Title: TMEM190, Transmembrane protein 190, Homo sapiens [Q8WZ59]

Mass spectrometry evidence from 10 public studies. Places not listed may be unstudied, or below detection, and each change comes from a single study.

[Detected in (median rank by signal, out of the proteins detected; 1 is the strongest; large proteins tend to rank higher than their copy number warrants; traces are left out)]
- sperm  #230 of 3300 (8 studies, middle half 160 to 410)
- semen  #550 of 1800 (1 study)
- testis  #3900 of 5700 (1 study)

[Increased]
- bleomycin (60 ug/mL, 72 h) vs DMSO control — human A549 lung adenocarcinoma cells — 1.5-fold (n=5)